Title: TPM2 – Tropomyosin 2 in Sus scrofa [A0A287AD38]

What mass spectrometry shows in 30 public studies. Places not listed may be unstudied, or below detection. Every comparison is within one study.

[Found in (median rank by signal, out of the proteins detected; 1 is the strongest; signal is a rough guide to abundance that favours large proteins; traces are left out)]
* skeletal muscle [no. 3 of 780 (1 study)]
* fermented sausage (Sus scrofa with Lactococcus lactis) [no. 6 of 1900 (1 study)]
* skeletal muscle [no. 8 of 1900 (2 studies, 6 to 9)]
* artery [no. 17 of 2100 (1 study)]
* vocal fold [no. 32 of 1600 (1 study)]
* jejunum (Sus scrofa domesticus with Porcine epidemic diarrhea virus) [no. 41 of 1300 (1 study)]
* jejunum [no. 52 of 1300 (1 study)]
* heart left ventricle [no. 86 of 2400 (2 studies, 56 to 120)]
* lung lower lobe [no. 100 of 3200 (1 study)]
* small intestine submucosa [no. 66 of 1300 (1 study)]
* right ventricle [no. 130 of 5000 (1 study)]
* lung upper lobe [no. 100 of 2900 (1 study)]
* heart [no. 73 of 1400 (1 study)]
* left ventricle [no. 150 of 5000 (1 study)]
* endometrium [no. 180 of 5100 (1 study)]
* left atrium [no. 230 of 5200 (1 study)]
* right atrium [no. 240 of 5200 (1 study)]
* glomerulus [no. 150 of 1400 (1 study)]
* heart [no. 200 of 2400 (1 study)]
* stomach pylorus [no. 270 of 3000 (1 study)]
* stomach fundus [no. 290 of 2400 (1 study)]
* granulosa cells [no. 340 of 3100 (1 study)]
* proximal colon [no. 430 of 3500 (1 study)]
* lung [no. 500 of 4200 (2 studies, 170 to 820)]
* distal colon [no. 500 of 3200 (1 study)]
* lung [no. 510 of 2800 (2 studies, 470 to 550)]
* kidney [no. 680 of 3300 (1 study)]
* cecum [no. 750 of 3500 (1 study)]
* duodenum [no. 810 of 3500 (1 study)]
* longissimus dorsi muscle [no. 1200 of 5100 (1 study)]
* breast [no. 870 of 2200 (1 study)]
* ileum [no. 1100 of 3300 (1 study)]
* jejunum [no. 1100 of 3500 (1 study)]
* blood plasma [no. 630 of 1000 (1 study)]
* liver [no. 1000 of 1900 (1 study)]
* pancreatic ductal organoids [no. 3200 of 8300 (1 study)]
* caudate nucleus [no. 2800 of 5100 (1 study)]
* anterior pituitary cells [no. 3600 of 6400 (1 study)]
* pancreas [no. 3800 of 6500 (2 studies, 3500 to 4100)]

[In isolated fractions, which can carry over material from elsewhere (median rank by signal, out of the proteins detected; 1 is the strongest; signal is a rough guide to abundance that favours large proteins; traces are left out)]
* stomach, extracellular matrix [no. 6 of 560 (1 study)]
* stomach, decellularized extracellular matrix [no. 7 of 310 (1 study)]
* small intestine, extracellular matrix [no. 12 of 700 (1 study)]
* small intestine, decellularized extracellular matrix [no. 14 of 320 (1 study)]
* artery, decellularized extracellular matrix [no. 92 of 2400 (1 study)]

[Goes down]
* Duchenne muscular dystrophy model (DMD exon 52 deletion) vs wild type, in skeletal muscle (tibialis cranialis) of 3.5-month-old pigs: 2-fold (n=3)

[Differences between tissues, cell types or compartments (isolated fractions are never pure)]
* distal colon vs proximal colon, in gastrointestinal mucus of adult pig: 1.7-fold lower (n=3)